== KATNA1 (Katanin p60 ATPase-containing subunit A1) in Gallus gallus ==

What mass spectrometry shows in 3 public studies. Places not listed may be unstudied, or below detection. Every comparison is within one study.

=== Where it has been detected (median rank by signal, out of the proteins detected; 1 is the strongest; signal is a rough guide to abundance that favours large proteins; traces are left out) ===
• DT40 cells | #2800 of 6100 (1 study)
• midbrain | #3100 of 5800 (1 study)
• chondrogenic micromass culture | #3800 of 5900 (1 study)